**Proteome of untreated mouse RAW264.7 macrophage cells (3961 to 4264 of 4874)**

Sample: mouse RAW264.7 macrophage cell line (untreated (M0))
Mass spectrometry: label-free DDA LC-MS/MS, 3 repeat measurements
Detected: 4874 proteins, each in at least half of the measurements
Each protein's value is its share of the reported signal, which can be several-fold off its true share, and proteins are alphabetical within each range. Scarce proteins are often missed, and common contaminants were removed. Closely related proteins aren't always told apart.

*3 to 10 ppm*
Aars2 – Alanine--tRNA ligase, mitochondrial
Abca17 – ATP-binding cassette sub-family A member 17
Abca3 – Phospholipid-transporting ATPase ABCA3
Abcg1 – ATP-binding cassette sub-family G member 1
Abhd11 – sn-1-specific diacylglycerol lipase ABHD11
Abhd6 – Monoacylglycerol lipase ABHD6
Adam15 – Disintegrin and metalloproteinase domain-containing protein 15
Adck1 – AarF domain-containing protein kinase 1
Adcy7 – Adenylate cyclase type 7
Akap12 – A-kinase anchor protein 12
Akt1s1 – Proline-rich AKT1 substrate 1
Akt2 – RAC-beta serine/threonine-protein kinase
Alkbh3 – Alpha-ketoglutarate-dependent dioxygenase alkB homolog 3
Anapc7 – Anaphase-promoting complex subunit 7
Ano10 – Anoctamin-10
Ap3s2 – AP-3 complex subunit sigma-2
Arfrp1 – ADP-ribosylation factor-related protein 1
Arhgef10l – Rho guanine nucleotide exchange factor 10-like protein
Ark2n – Protein ARK2N
Arl11 – ADP-ribosylation factor-like protein 11
Asap1 – Arf-GAP with SH3 domain, ANK repeat and PH domain-containing protein 1
Ascc1 – Activating signal cointegrator 1 complex subunit 1
Ass1 – Argininosuccinate synthase
Atm – Serine-protein kinase ATM
Atpaf2 – ATP synthase mitochondrial F1 complex assembly factor 2
Atxn7l3b – Ataxin-7-like protein 3B
Aven – Cell death regulator Aven
B4galt1 – Beta-1,4-galactosyltransferase 1
B4galt5 – Beta-1,4-galactosyltransferase 5
Bcas3 – BCAS3 microtubule associated cell migration factor
Bckdk – Branched-chain alpha-ketoacid dehydrogenase kinase
Bcl2l13 – Bcl-2-like protein 13
Bcl7b – B-cell CLL/lymphoma 7 protein family member B
Bcs1l – Mitochondrial chaperone BCS1
Blm – RecQ-like DNA helicase BLM
Bloc1s5 – Biogenesis of lysosome-related organelles complex 1 subunit 5
Borcs5 – BLOC-1-related complex subunit 5
C5ar1 – C5a anaphylatoxin chemotactic receptor 1
Camk1d – Calcium/calmodulin-dependent protein kinase type 1D
Cand2 – Cullin-associated NEDD8-dissociated protein 2
Cask – Peripheral plasma membrane protein CASK
Casp6 – Caspase-6
Ccdc91 – Coiled-coil domain-containing protein 91
Ccnk – Cyclin-K
Ccny – Cyclin-Y
Ccz1 – Vacuolar fusion protein CCZ1 homolog
Cdc123 – Translation initiation factor eIF2 assembly protein
Cdc26 – Anaphase-promoting complex subunit CDC26
Cep131 – Centrosomal protein of 131 kDa
Cfp – Properdin
Chm – Rab proteins geranylgeranyltransferase component A 1
Chmp1b1 – Charged multivesicular body protein 1B1
Chrac1 – Chromatin accessibility complex protein 1
Cks1b – Cyclin-dependent kinases regulatory subunit 1
Clasp1 – CLIP-associating protein 1
Clcn5 – H(+)/Cl(-) exchange transporter 5
Clec4e – C-type lectin domain family 4 member E
Cln5 – Bis(monoacylglycero)phosphate synthase CLN5
Cmtm3 – CKLF-like MARVEL transmembrane domain-containing protein 3
Cnot4 – CCR4-NOT transcription complex subunit 4
Cops7b – COP9 signalosome complex subunit 7b
Cox15 – Heme A synthase COX15
Cpped1 – Serine/threonine-protein phosphatase CPPED1
Cript – Cysteine-rich PDZ-binding protein
Csnk1g1 – Casein kinase I isoform gamma-1
Ctu1 – Cytoplasmic tRNA 2-thiolation protein 1
Custos – Protein CUSTOS
Dcp1a – mRNA-decapping enzyme 1A
Ddx3y – ATP-dependent RNA helicase DDX3Y
Derpc – Decreased expression in renal and prostate cancer protein
Dlgap4 – Disks large-associated protein 4
Dnaaf5 – Dynein axonemal assembly factor 5
Dnajc19 – Mitochondrial import inner membrane translocase subunit TIM14
Dnajc24 – DnaJ homolog subfamily C member 24
Dpp8 – Dipeptidyl peptidase 8
Dpy19l1 – Protein C-mannosyl-transferase DPY19L1
Echdc3 – Enoyl-CoA hydratase domain-containing protein 3, mitochondrial
Edem3 – ER degradation-enhancing alpha-mannosidase-like protein 3
Ep300 – Histone acetyltransferase p300
Ercc2 – General transcription and DNA repair factor IIH helicase subunit XPD
Etv3 – ETS translocation variant 3
Ezh2 – Histone-lysine N-methyltransferase EZH2
Fadd – FAS-associated death domain protein
Fbxw11 – F-box/WD repeat-containing protein 11
Fcgr1 – High affinity immunoglobulin gamma Fc receptor I
Flcn – Folliculin
Flot1 – Flotillin-1
Flot2 – Flotillin-2
Fto – Alpha-ketoglutarate-dependent dioxygenase FTO
Galns – N-acetylgalactosamine-6-sulfatase
Gbp3 – Guanylate-binding protein 3
Gga3 – ADP-ribosylation factor-binding protein GGA3
Ggact – Gamma-glutamylaminecyclotransferase
Glmn – Glomulin
Glmp – Glycosylated lysosomal membrane protein
Gmpr – GMP reductase 1
Golim4 – Golgi integral membrane protein 4
Gosr2 – Golgi SNAP receptor complex member 2
Gpatch11 – G patch domain-containing protein 11
Grsf1 – G-rich sequence factor 1
Gtf2h4 – General transcription factor IIH subunit 4
H1-3 – Histone H1.3
H6pd – GDH/6PGL endoplasmic bifunctional protein
Hdac6 – Protein deacetylase HDAC6
Heatr6 – HEAT repeat-containing protein 6
Hspbap1 – HSPB1-associated protein 1
Hycc1 – Hyccin
Igf2bp2 – Insulin-like growth factor 2 mRNA-binding protein 2
Ikbke – Inhibitor of nuclear factor kappa-B kinase subunit epsilon
Il16 – Pro-interleukin-16
Il4i1 – L-amino-acid oxidase
Ints5 – Integrator complex subunit 5
Ipo8 – Importin-8
Ireb2 – Iron-responsive element-binding protein 2
Irf2 – Interferon regulatory factor 2
Itfg1 – T-cell immunomodulatory protein
Itsn1 – Intersectin-1
Ivns1abp – Influenza virus NS1A-binding protein homolog
Jmjd6 – Bifunctional arginine demethylase and lysyl-hydroxylase JMJD6
Kat7 – Histone acetyltransferase KAT7
Keap1 – Kelch-like ECH-associated protein 1
Kif5a – Kinesin heavy chain isoform 5A
Kifbp – KIF-binding protein
Ldah – Lipid droplet-associated hydrolase
Limd1 – LIM domain-containing protein 1
Lrrc41 – Leucine-rich repeat-containing protein 41
Lxn – Latexin
Maip1 – m-AAA protease-interacting protein 1, mitochondrial
Man1a2 – Mannosyl-oligosaccharide 1,2-alpha-mannosidase IB
Mapkapk3 – MAP kinase-activated protein kinase 3
Marf1 – Meiosis regulator and mRNA stability factor 1
Mbp – Myelin basic protein
Mcub – Calcium uniporter regulatory subunit MCUb, mitochondrial
Med23 – Mediator of RNA polymerase II transcription subunit 23
Mef2a – Myocyte-specific enhancer factor 2A
Mettl3 – N(6)-adenosine-methyltransferase catalytic subunit METTL3
Mff – Mitochondrial fission factor
Mfn1 – Mitofusin-1
Micall2 – MICAL-like protein 2
Mknk1 – MAP kinase-interacting serine/threonine-protein kinase 1
Mkrn2 – E3 ubiquitin-protein ligase makorin-2
Mmtag2 – Multiple myeloma tumor-associated protein 2 homolog
Mocs3 – Adenylyltransferase and sulfurtransferase MOCS3
Mrpl27 – Large ribosomal subunit protein bL27m
Mrpl32 – Large ribosomal subunit protein bL32m
Mrpl43 – Large ribosomal subunit protein mL43
Mtfr1l – Mitochondrial fission regulator 1-like
Mtmr3 – Phosphatidylinositol-3,5-bisphosphate 3-phosphatase MTMR3
Mto1 – 5-taurinomethyluridine-[tRNA] synthase subunit MTO1, mitochondrial
Myh3 – Myosin-3
Naa30 – N-alpha-acetyltransferase 30
Naf1 – H/ACA ribonucleoprotein complex non-core subunit NAF1
Nat2 – Arylamine N-acetyltransferase 2
Nbn – Nibrin
Ndufaf3 – NADH dehydrogenase [ubiquinone] 1 alpha subcomplex assembly factor 3
Ndufaf4 – NADH dehydrogenase [ubiquinone] 1 alpha subcomplex assembly factor 4
Nectin1 – Nectin-1
Nelfa – Negative elongation factor A
Nepro – Nucleolus and neural progenitor protein
Nhlrc3 – NHL repeat-containing protein 3
Noa1 – Nitric oxide-associated protein 1
Ntan1 – Protein N-terminal asparagine amidohydrolase
Nudt14 – Uridine diphosphate glucose pyrophosphatase NUDT14
Nudt16l1 – Tudor-interacting repair regulator protein
Oas2 – 2'-5'-oligoadenylate synthase 2
Orc1 – Origin recognition complex subunit 1
Osbpl11 – Oxysterol-binding protein-related protein 11
Ovca2 – Esterase OVCA2
P2rx7 – P2X purinoceptor 7
Pacs1 – Phosphofurin acidic cluster sorting protein 1
Parg – Poly(ADP-ribose) glycohydrolase
Parp12 – Protein mono-ADP-ribosyltransferase PARP12
Paxbp1 – PAX3- and PAX7-binding protein 1
Pde4dip – Myomegalin
Phc2 – Polyhomeotic-like protein 2
Pigb – GPI alpha-1,2-mannosyltransferase 3
Pik3c2a – Phosphatidylinositol 4-phosphate 3-kinase C2 domain-containing subunit alpha
Pik3cd – Phosphatidylinositol 4,5-bisphosphate 3-kinase catalytic subunit delta isoform
Pol – Retrovirus-related Pol polyprotein
Polr2j – DNA-directed RNA polymerase II subunit RPB11
Pou2f1 – POU domain, class 2, transcription factor 1
Ppp4r3b – Serine/threonine-protein phosphatase 4 regulatory subunit 3B
Prkdc – DNA-dependent protein kinase catalytic subunit
Prmt7 – Protein arginine N-methyltransferase 7
Prpf18 – Pre-mRNA-splicing factor 18
Psmc3ip – Homologous-pairing protein 2 homolog
Ptdss2 – Phosphatidylserine synthase 2
Q9D7E4 – UPF0449 protein C19orf25 homolog
Rab11fip1 – Rab11 family-interacting protein 1
Rab3il1 – Guanine nucleotide exchange factor for Rab-3A
Rabac1 – Prenylated Rab acceptor protein 1
Rai14 – Ankycorbin
Ralgapb – Ral GTPase-activating protein subunit beta
Rapgef2 – Rap guanine nucleotide exchange factor 2
Rbck1 – RanBP-type and C3HC4-type zinc finger-containing protein 1
Rbm47 – RNA-binding protein 47
Rbsn – Rabenosyn-5
Retsat – All-trans-retinol 13,14-reductase
Rfx1 – MHC class II regulatory factor RFX1
Rnaseh2c – Ribonuclease H2 subunit C
Rnf31 – E3 ubiquitin-protein ligase RNF31
Rps6kb2 – Ribosomal protein S6 kinase beta-2
Rras2 – Ras-related protein R-Ras2
Samtor – S-adenosylmethionine sensor upstream of mTORC1
Sap30 – Histone deacetylase complex subunit SAP30
Sbno1 – Protein strawberry notch homolog 1
Senp8 – Sentrin-specific protease 8
Serinc1 – Serine incorporator 1
Sestd1 – SEC14 domain and spectrin repeat-containing protein 1
Sil1 – Nucleotide exchange factor SIL1
Slc12a6 – Solute carrier family 12 member 6
Slc12a7 – Solute carrier family 12 member 7
Slc25a17 – Peroxisomal membrane protein PMP34
Slc35a3 – UDP-N-acetylglucosamine transporter
Slc35b1 – Solute carrier family 35 member B1
Slc38a7 – Sodium-coupled neutral amino acid transporter 7
Slu7 – Pre-mRNA-splicing factor SLU7
Smad4 – Mothers against decapentaplegic homolog 4
Smarcal1 – SWI/SNF-related matrix-associated actin-dependent regulator of chromatin subfamily A-like protein 1
Smg9 – Nonsense-mediated mRNA decay factor SMG9
Smim12 – Small integral membrane protein 12
Snap47 – Synaptosomal-associated protein 47
Snf8 – Vacuolar-sorting protein SNF8
Snrnp27 – U4/U6.U5 small nuclear ribonucleoprotein 27 kDa protein
Snx20 – Sorting nexin-20
Sp1 – Transcription factor Sp1
Spata13 – Spermatogenesis-associated protein 13
Srd5a3 – Polyprenal reductase
Ss18 – Protein SSXT
Syf2 – Pre-mRNA-splicing factor SYF2
Taf10 – Transcription initiation factor TFIID subunit 10
Tatdn1 – Deoxyribonuclease TATDN1
Tbce – Tubulin-specific chaperone E
Tefm – Transcription elongation factor, mitochondrial
Tep1 – Telomerase protein component 1
Tfdp1 – Transcription factor Dp-1
Tfeb – Transcription factor EB
Tgfb1 – Transforming growth factor beta-1 proprotein
Tgoln2 – Trans-Golgi network integral membrane protein 2
Tgtp2 – T-cell-specific guanine nucleotide triphosphate-binding protein 2
Thada – tRNA (32-2'-O)-methyltransferase regulator THADA
Tktl1 – Transketolase-like protein 1
Tmem106b – Transmembrane protein 106B
Tmem176b – Transmembrane protein 176B
Tmem260 – Protein O-mannosyl-transferase TMEM260
Tmem63a – Mechanosensitive cation channel TMEM63A
Tmtc3 – Protein O-mannosyl-transferase TMTC3
Tnfaip2 – Tumor necrosis factor alpha-induced protein 2
Tnfaip8 – Tumor necrosis factor alpha-induced protein 8
Tnip2 – TNFAIP3-interacting protein 2
Tom1l2 – TOM1-like protein 2
Trappc12 – Trafficking protein particle complex subunit 12
Trappc13 – Trafficking protein particle complex subunit 13
Trmt10a – tRNA methyltransferase 10 homolog A
Tsen34 – tRNA-splicing endonuclease subunit Sen34
Tsen54 – tRNA-splicing endonuclease subunit Sen54
Tstd3 – Thiosulfate sulfurtransferase/rhodanese-like domain-containing protein 3
Ttc39b – Tetratricopeptide repeat protein 39B
Ttc7a – Tetratricopeptide repeat protein 7A
Ube2j1 – Ubiquitin-conjugating enzyme E2 J1
Ube4a – Ubiquitin conjugation factor E4 A
Ubl7 – Ubiquitin-like protein 7
Ubr5 – E3 ubiquitin-protein ligase UBR5
Uevld – Ubiquitin-conjugating enzyme E2 variant 3
Unc119b – Protein unc-119 homolog B
Uri1 – Unconventional prefoldin RPB5 interactor
Uros – Uroporphyrinogen-III synthase
Use1 – Vesicle transport protein USE1
Usp16 – Ubiquitin carboxyl-terminal hydrolase 16
Utp23 – rRNA-processing protein UTP23 homolog
Uvrag – UV radiation resistance-associated protein
Wdr45b – WD repeat domain phosphoinositide-interacting protein 3
Wdr48 – WD repeat-containing protein 48
Wdr70 – WD repeat-containing protein 70
Zbp1 – Z-DNA-binding protein 1
Zmat3 – Zinc finger matrin-type protein 3
Znf148 – Zinc finger protein 148
Znf787 – Zinc finger protein 787
Zzef1 – Zinc finger ZZ-type and EF-hand domain-containing protein 1

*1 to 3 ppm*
Alg9 – Alpha-1,2-mannosyltransferase ALG9
Anapc1 – Anaphase-promoting complex subunit 1
Casp2 – Caspase-2
Ccnc – Cyclin-C
Cip2a – Protein CIP2A
D2hgdh – D-2-hydroxyglutarate dehydrogenase, mitochondrial
Ddx28 – Probable ATP-dependent RNA helicase DDX28
Dnajc5 – DnaJ homolog subfamily C member 5
Eya3 – Protein phosphatase EYA3
H2bc21 – Histone H2B type 2-E
Hs2st1 – Heparan sulfate 2-O-sulfotransferase 1
Itch – E3 ubiquitin-protein ligase Itchy
Maea – E3 ubiquitin-protein transferase MAEA
Mlst8 – Target of rapamycin complex subunit LST8
Pla2g15 – Lysosomal phospholipase A and acyltransferase
Plekho1 – Pleckstrin homology domain-containing family O member 1
Pole – DNA polymerase epsilon catalytic subunit A
Prag1 – Inactive tyrosine-protein kinase PRAG1
Prkar2b – cAMP-dependent protein kinase type II-beta regulatory subunit
Rtf2 – Replication termination factor 2
Septin10 – Septin-10
Stag1 – Cohesin subunit SA-1
Tlk2 – Serine/threonine-protein kinase tousled-like 2
Zdhhc6 – Palmitoyltransferase ZDHHC6
Znf830 – Zinc finger protein 830